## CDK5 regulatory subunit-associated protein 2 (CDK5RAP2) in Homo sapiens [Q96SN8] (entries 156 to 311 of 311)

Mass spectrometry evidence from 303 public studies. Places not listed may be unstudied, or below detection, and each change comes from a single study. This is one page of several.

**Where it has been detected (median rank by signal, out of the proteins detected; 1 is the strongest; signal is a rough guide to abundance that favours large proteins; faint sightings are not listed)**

* MD55A3 cells [no. 4400 of 7700 (1 study)]
* pericytes (Homo sapiens with Human immunodeficiency virus 1 with Severe acute respiratory syndrome coronavirus 2) [no. 4100 of 6500 (1 study)]
* A549 cells (Homo sapiens with Influenza A virus) [no. 4800 of 8800 (2 studies, 3400 to 6200)]
* pericytes (Homo sapiens with Severe acute respiratory syndrome coronavirus 2) [no. 4100 of 6500 (1 study)]
* BT-474 cells [no. 4000 of 6100 (3 studies, 3400 to 6600)]
* SNU-C5 cells (Homo sapiens with Escherichia coli) [no. 4900 of 9100 (1 study)]
* LS1034 cells [no. 4600 of 7900 (1 study)]
* MCF10A cells [no. 4200 of 6500 (2 studies, 3400 to 4900)]
* bone marrow mesenchymal stem cells [no. 4400 of 7100 (1 study)]
* MDA-MB-231 cells [no. 4200 of 6600 (9 studies, middle half 3000 to 4800)]
* SNU-C5 cells [no. 4700 of 8000 (1 study)]
* iPSC-derived neuronal cells [no. 4600 of 7600 (1 study)]
* osteoblasts [no. 4400 of 7100 (1 study)]
* Caco-2 cells (Homo sapiens with Severe acute respiratory syndrome coronavirus 2) [no. 4500 of 7400 (1 study)]
* MFM223 and MDA-MB-231 cells [no. 4400 of 6900 (1 study)]
* Calu-3 cells (Homo sapiens with Severe acute respiratory syndrome coronavirus 2) [no. 4600 of 7400 (1 study)]
* MelJuSo cells [no. 4400 of 6700 (1 study)]
* MRC-5 cells [no. 4100 of 5900 (1 study)]
* NCI-H1568 cells [no. 4600 of 7200 (1 study)]
* Calu-3 cells [no. 4600 of 7400 (1 study)]
* U1 cells (Homo sapiens with Human immunodeficiency virus 1) [no. 4300 of 6400 (1 study)]
* trophectoderm-like cells [no. 5000 of 8600 (1 study)]
* lymphoma cell lines [no. 5300 of 9100 (1 study)]
* colon organoids [no. 4800 of 7500 (1 study)]
* LPS141 cells [no. 4500 of 6600 (1 study)]
* cultured cancer cells [no. 5100 of 8300 (1 study)]
* colon goblet cells [no. 4700 of 6800 (1 study)]
* retinal pigment epithelium [no. 4800 of 7100 (1 study)]
* A-498 cells [no. 4900 of 7400 (1 study)]
* Flp-In 293 cells [no. 5000 of 7700 (1 study)]
* HMC3 cells [no. 5200 of 8100 (2 studies, 4900 to 5500)]
* LX-2 cells [no. 5000 of 7300 (2 studies, 4900 to 5100)]
* COR-L24 cells [no. 5400 of 8500 (1 study)]
* U-87 MG cells [no. 5400 of 7900 (2 studies, 5100 to 5600)]
* iPSC-derived cardiomyocytes [no. 5700 of 8600 (2 studies, 4300 to 7000)]
* KYSE-270 cells [no. 5600 of 8300 (1 study)]
* SK-MEL-147 cells [no. 5600 of 8000 (1 study)]
* T-REx-293 cells [no. 6100 of 8900 (1 study)]
* colorectal tumor [no. 6500 of 10000 (1 study)]

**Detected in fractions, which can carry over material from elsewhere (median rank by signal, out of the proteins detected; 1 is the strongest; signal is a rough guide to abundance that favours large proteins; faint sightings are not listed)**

* KE-37 cells, centrosomes [no. 24 of 3000 (1 study)]
* HEK293T cells, SDS-insoluble fraction [no. 38 of 280 (1 study)]
* U2OS cells, SDS-insoluble fraction [no. 89 of 1000 (1 study)]
* H1299 cells, nuclear inclusions [no. 640 of 3300 (1 study)]
* fibroblasts, organelles (Homo sapiens with Murine respirovirus) [no. 960 of 6700 (1 study)]
* MCF-12F cells, mitochondria [no. 620 of 2100 (1 study)]
* fibroblasts, organelles [no. 1100 of 6700 (1 study)]
* fibroblasts, cytosol [no. 1300 of 6100 (1 study)]
* fibroblasts, cytosol (Homo sapiens with Murine respirovirus) [no. 1400 of 5900 (1 study)]
* HEK293T cells, microsomes [no. 1600 of 5600 (1 study)]

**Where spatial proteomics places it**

* nucleus (UniProt gives cytoplasm and cytoskeleton) [U2OS cells, THP-1 cells, CFBE41o- cells]

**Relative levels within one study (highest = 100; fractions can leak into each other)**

* MDA-MB-453 cells 100, BT-549 cells 80, MDA-MB-231 cells 75, HCC1599 cells 73, down to HCC2157 cells 43
* embryoid bodies 100, induced pluripotent stem cells 82, foreskin fibroblasts 53
* HT-29 cells 100, induced pluripotent stem cells 87, RKO cells 37
* Jurkat cells 100, HEK293T cells 80, SK-N-AS cells 70, CAL-33 cells 44
* fractions of HEK293T cells: SEC61b-positive ER membrane vesicles 100, microsomes 67, whole 55

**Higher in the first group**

* human 22Rv1 prostate cancer cells vs human RWPE-1 benign prostate epithelial cells; 22Rv1 prostate cancer cells vs benign RWPE-1 cells, both in MEM: 2.2x (n=3)
* human A1847 ovarian cancer cells; dBET6-resistant vs parental: 2.6x (n=4)
* human A1847 ovarian cancer cells; thalidomide-degrader-resistant vs parental: 2.9x (n=4)
* human A549 lung adenocarcinoma cells expressing ACE2 and H2B-mRFP, infected with SARS-CoV-2; MDM2 knockout vs non-targeting control, both infected with SARS-CoV-2: 1.7x (n=4)
* primary B cells isolated from human peripheral blood and cultured; EBV infection (2 days) vs uninfected: 1.3x (n=3)
* primary B cells isolated from human peripheral blood and cultured; EBV infection (4 days) vs uninfected: 1.6x (n=3)
* primary B cells isolated from human peripheral blood and cultured; EBV infection (7 days) vs uninfected: 1.3x (n=3)
* human HEK293T cells; MLN4924 (2 µM, 24 h) vs DMSO: 1.8x (n=3)
* human HEK293T cells; chronic heat stress 39 °C for 4 days vs 37 °C, wild type: 1.6x (n=3)
* human HEK293T cells; chronic heat stress 39 °C for 4 days vs 37 °C, Hsp90β knockout: 1.6x (n=3)
* human HEK293T cells; MG132 vs DMSO in complete medium: 2.1x (n=4)
* human HFFF-TERT fibroblasts; MG132 (from 2 h after infection) vs no MG132, in vaccinia virus infection at 12 h: 1.3x (n=3)
* human hTERT-RPE-1 cells synchronised with palbociclib; 15 h (M/early G1) vs 0 h after release from palbociclib arrest: 1.3x (n=2)
* human hiPSC-derived Ngn2-induced neurons vs human hiPSCs; Ngn2-induced neurons (18 days) vs hiPSCs: 6.2x (n=2)
* H9 human embryonic stem cells differentiating into induced neurons by NGN2 induction; day 6 vs day 0 of neuronal differentiation: 1.3x (n=2)
* human Ff-I01 iPSCs differentiated into hepatocyte-like cells in 2D culture; day 17 of differentiation vs day 0 iPSCs: 1.5x (n=2)
* human Ff-I01 iPSCs differentiated into hepatocyte-like cells in 2D culture; day 21 of differentiation vs day 0 iPSCs: 1.8x (n=3)
* immortalized human KM155C25 skeletal muscle satellite cells; differentiation day 3 (72 h) vs proliferating myoblasts (day -1): 1.5x (n=3)
* immortalized human KM155C25 skeletal muscle satellite cells; differentiation day 4 (96 h) vs proliferating myoblasts (day -1): 1.7x (n=3)
* early-stage non-small cell lung cancer tumours; large cell neuroendocrine carcinoma vs adenocarcinoma: 1.4x (n=10)
* human MCF7 breast cancer cells; long-term estrogen-deprived (LTED) cells in their own estrogen-free medium vs parental cells in normal medium: 1.7x (n=3)
* human MCF7 breast cancer cells; tamoxifen-resistant (TAMR) cells with 4-hydroxytamoxifen vs parental cells in normal medium: 1.8x (n=3)
* human MCF7 breast cancer cells; long-term estrogen deprivation vs parental regular medium: 1.9x (n=3)
* human OPM2 multiple myeloma cells; 3 nM carfilzomib (16 h) vs DMSO: 1.4x (n=3)
* human PaTu-8902 pancreatic cancer cells; 5 uM brequinar (7 days) vs DMSO: 1.3x (n=3)
* human SH-SY5Y neuroblastoma cells; retinoic acid in 3% FBS for 6 days vs undifferentiated: 1.5x (n=3)
* human SUM159 breast cancer cells; MZ1-resistant vs parental: 1.5x (n=4)

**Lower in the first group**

* human 1BR3-hTERT immortalized fibroblasts; 6 Gy irradiation (48 h) vs untreated, in PBRM1 knockout cells: 1.8x (n=2)
* human A549 cells; influenza A virus infection (18 h) vs mock: 1.6x (n=3)
* human A549-ACE2 cells; SARS-CoV-2 infection (24 h) vs uninfected: 1.4x (n=2)
* human HEK293 cells; BI03058451 (1 µM, 24 h) vs DMSO: 1.6x (n=3)
* human HEK293 cells; cycloheximide (100 µg/ml, 24 h) vs DMSO: 1.5x (n=3)
* human HEK293 cells; CC-885 (1 µM, 24 h) vs DMSO: 1.5x (n=3)
* human HEK293T cells; cysteine-free medium vs complete medium (24 h): 1.8x (n=4)
* CD34-positive hematopoietic stem cells from mobilized peripheral blood of healthy donors, expanded in vitro; 14 days on 3D PDMS scaffolds vs day 0: 2.8x (n=4)
* human HL-60 acute myeloid leukemia cells; venetoclax-azacitidine resistant subline vs parental: 1.9x (n=4)
* human Hs578T breast cancer cells; CD44 siRNA knockdown vs control: 1.4x (n=3)
* human HT29 colorectal cancer cells; PHD2 and GSTP1 double knockout vs control: 1.7x (n=3)
* NP-40-insoluble fraction of human IMR90 lung fibroblasts; replicative senescent vs proliferative, both ATP-supplemented: 1.6x (n=4)
* proliferative early-passage human IMR90 lung fibroblasts; Inflachromene (5 days) vs untreated: 1.9x (n=3)
* proliferative early-passage human IMR90 lung fibroblasts; serum starvation (0.01% FBS, 1 day) vs complete medium: 1.8x (n=3)
* human IMR90 lung fibroblasts; replicative senescence vs proliferative cells: 1.6x (n=4)
* human iPSC-derived cells carrying doxycycline-inducible NGN2, cultured feeder-free; day 7 of neuronal induction vs undifferentiated iPSCs: 2.2x (n=3)
* human iPSC-derived cells carrying doxycycline-inducible NGN2, cultured feeder-free; day 14 of neuronal induction vs undifferentiated iPSCs: 1.7x (n=3)
* human induced pluripotent stem cells differentiated into keratinocytes in culture; day 17 of differentiation vs day 0: 1.9x (n=5)
* human KOLF2.1J iPSCs differentiated into neurons in culture; day 7 of neuronal differentiation vs undifferentiated iPSCs: 2.3x (n=5)
* human KOLF2.1J iPSCs differentiated into neurons in culture; day 10 of neuronal differentiation vs undifferentiated iPSCs: 2.7x (n=5)
* human KOLF2.1J iPSCs differentiated into neurons in culture; day 14 of neuronal differentiation vs undifferentiated iPSCs: 4x (n=5)
* human KOLF2.1J iPSCs differentiated into neurons in culture; day 21 of neuronal differentiation vs undifferentiated iPSCs: 3.8x (n=5)
* human NGN3-inducible iPSC-derived neurons (NGN3m line) differentiated in culture; day 5 vs day 0 of doxycycline-induced NGN3 differentiation: 2.6x (n=3)
* human NGN3-inducible iPSC-derived neurons (NGN3m line) differentiated in culture; day 5 vs day 3 of doxycycline-induced NGN3 differentiation: 2.5x (n=3)
* human Ff-I01 iPSCs differentiated into hepatocyte-like cells in 2D culture; day 4 of differentiation vs day 0 iPSCs: 1.7x (n=2)
* lysosomes isolated by Lyso-IP from human K562 CRISPRi cells (total lysosomal extract); MYLIP knockdown vs non-targeting control: 1.4x (n=3)
* lysosomes isolated by Lyso-IP from human K562 CRISPRi cells (total lysosomal extract); ATP6V1E1 knockdown vs non-targeting control: 3.1x (n=3)
* human LNCaP cells grown in charcoal-stripped serum medium; 10 nM R1881 vs ethanol vehicle: 2.3x (n=3)
* human LNCaP cells; compound T (48 h) vs DMSO: 3.5x (n=3)
* human MDA-MB-231 breast cancer cells; palbociclib (7 days) vs DMSO, serum-free medium for the last 24 h: 1.3x (n=3)
* human MM.1S multiple myeloma cells; E14 (1 µM, 18 h) vs DMSO: 1.8x (n=4)
* human MOLM-14 acute myeloid leukemia cells; crenolanib plus HPI-1 combination vs DMSO control: 1.3x (n=3)
* human OMM2.5 uveal melanoma cells expressing Cas9 with a doxycycline-inducible CDS2 sgRNA; doxycycline-induced CDS2 knockout vs DMSO vehicle: 1.5x (n=3)
* human PaTu-8988T pancreatic cancer cells; 5 uM brequinar (24 h) vs DMSO: 1.5x (n=3)
* human PC3 cells; compound T (48 h) vs DMSO: 1.8x (n=3)
* human RC-K8 lymphoma cell clones; ZNF217 knockout vs wild type: 1.4x (n=4)
* human ReNcell neural stem cells differentiated into neurons; day 3 vs day 0 of neuronal induction, 2D culture: 1.7x (n=2)
* human ReNcell neural stem cells differentiated into neurons; day 8 vs day 0 of neuronal induction, 2D culture: 1.5x (n=2)
* human ReNcell neural stem cells differentiated into neurons; day 18 vs day 0 of neuronal induction, 2D culture: 1.4x (n=2)
* human SH-SY5Y neuroblastoma cells; differentiation for 10 days vs undifferentiated, wild type: 1.9x (n=3)
* human SW1222 colorectal cancer cells; hypoxia vs normoxia, both at pH 6.4: 1.8x (n=3)
* human SW1222 colorectal cancer cells; acidic pH 6.4 vs pH 7.4, both in hypoxia: 1.8x (n=3)
* PMA-differentiated human THP-1 macrophages; MVA infection (12 h) vs mock-infected (12 h): 1.5x (n=2)
* PMA-differentiated human THP-1 macrophages; MVA infection with cytosine arabinoside (12 h) vs mock-infected (12 h): 1.5x (n=2)

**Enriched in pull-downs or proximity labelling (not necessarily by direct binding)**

* streptavidin pull-downs from human HEK293T cells transiently expressing BirA* fusion proteins; HDAC1-BirA* pull-down vs BirA*-NLS: quantified only in HDAC1 bait (n=3)
* streptavidin pull-downs from human HEK293T cells transiently expressing BirA* fusion proteins; BirA*-PHF21A pull-down vs BirA*-NLS: quantified only in PHF21A bait (n=3)
* biotinylated peptide pull-downs from human HEK293T cell lysate; EGFR PRM peptide pull-down vs scrambled peptide pull-down: 9.6x (n=3, technical repeats)
* anti-HA pull-downs from human HepG2-NTCP cells transfected with empty vector or HA-tagged hepatitis B virus core protein; HBc-HA pull-down vs empty vector control pull-down: quantified only in HBc-HA (n=3)
* centrosome-bait immunoprecipitates from iPSC-derived human neural stem cells (day 15); CDK5RAP2 pull-down vs no-antibody control, DMSO-treated: quantified only in CDK5RAP2 DMSO (n=4)
* centrosome-bait immunoprecipitates from iPSC-derived human neural stem cells (day 15); CDK5RAP2 pull-down vs no-antibody control, both nocodazole-treated: quantified only in CDK5RAP2 nocodazole (n=4)
* centrosome-bait immunoprecipitates from iPSC-derived human neurons (day 40); CDK5RAP2 pull-down vs no-antibody control: quantified only in CDK5RAP2 (n=4)
* anti-MFN2 immunoprecipitations from human MShef11 embryonic stem cells vs anti-IgG control immunoprecipitations from human MShef11 embryonic stem cells; MFN2 pull-down vs IgG control pull-down, in wild-type cells: quantified only in WT MFN2 IP (n=3)
* immunoprecipitates from cytosolic fractions of human neural stem cells; MAP1B pull-down vs control pull-down, cytosolic fraction: quantified only in cytosol MAP1B (n=3)
* streptavidin pull-downs of biotinylated proteins from human RKO cells expressing TurboID-TRIM52 vs streptavidin pull-downs of biotinylated proteins from human RKO cells expressing TurboID-EGFP; TurboID-TRIM52 pull-down vs TurboID-EGFP pull-down, both untreated: 3.8x (n=3)

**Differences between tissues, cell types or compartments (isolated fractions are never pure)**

* Homo sapiens; fibroblasts vs iPSCs: 1.5x lower (n=3)
* Homo sapiens; liver sinusoidal endothelial cells vs hepatocytes: quantified only in Hepatocytes (n=3)
* Homo sapiens; RKO cells vs iPSCs: 2.3x lower (n=3)

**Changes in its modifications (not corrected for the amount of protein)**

* S1074 phosphorylation (Q96SN8): human BL-2 Burkitt lymphoma cells; 30 min anti-IgM stimulation vs unstimulated, both with DMSO solvent: 2.2x higher (n=2)
* S1074 phosphorylation (Q96SN8): human NCI-H358 lung cancer cells; MRTX1257 (24 h) vs DMSO: 1.7x lower (n=4)
* S1074 phosphorylation (Q96SN8): human HCT116 cells; Salmonella infection (30 min) vs uninfected: 1.6x higher (n=3)
* S1074 phosphorylation (Q96SN8): human WM239a melanoma cells stably expressing BRAF V600E; trametinib (1 µM, 2 h) vs DMSO: 2.3x lower (n=4)
* S1238 phosphorylation (Q96SN8): human MCF7 breast cancer cells; long-term estrogen-deprived (LTED) vs parental, both serum-starved and unstimulated: 4.1x higher (n=3)
* S1483 phosphorylation (Q96SN8): human BL-2 Burkitt lymphoma cells; 30 min anti-IgM stimulation vs unstimulated, both with DMSO solvent: 2.7x higher (n=2)
* S1887 phosphorylation (Q96SN8): human 5637 bladder cancer cells; hypoxia and glucose deprivation vs normoxia and glucose-replete: 2.6x lower (n=3)
* S1887 phosphorylation (Q96SN8): human cardiac myocytes (HCM) in culture; 10% serum (10 min) vs untreated: 20x lower (n=4)
* S1887 phosphorylation (Q96SN8): human skin-derived mast cells cultured from skin; SCF (8 min) vs untreated: quantified only in SCF 8 min (n=3)
* S1887 phosphorylation (Q96SN8): human skin-derived mast cells cultured from foreskin tissue; SCF (8 min) vs untreated: quantified only in SCF 8 min (n=3)
* S1887 phosphorylation (Q96SN8): human T24 bladder cancer cells; hypoxia and glucose deprivation vs normoxia and glucose-replete: 2.2x lower (n=3)
* S548 phosphorylation (Q96SN8): human OVCAR-8 ovarian cancer cells; brigatinib (2.5 µM, 24 h) vs untreated: 1.4x lower (n=3)
* S548 phosphorylation (Q96SN8): human PANC-1 pancreatic carcinoma cells; vvDD-IL2 vaccinia virus infection vs mock: 2.2x lower (n=4)
* T1001 phosphorylation (Q96SN8): human A549 cells; HBSS starvation (1 h) vs fed DMEM: 2.3x lower (n=6)
* T1001 phosphorylation (Q96SN8): human BL-2 Burkitt lymphoma cells; 30 min anti-IgM stimulation vs unstimulated, both with DMSO solvent: 2.4x lower (n=2)
* T1001 phosphorylation (Q96SN8): human PANC-1 pancreatic carcinoma cells; vvDD-IL2 vaccinia virus infection vs mock: 1.7x lower (n=4)
* Y369 phosphorylation (Q96SN8): human BL-2 Burkitt lymphoma cells; 30 min anti-IgM stimulation vs unstimulated, both with DMSO solvent: 2.8x higher (n=2)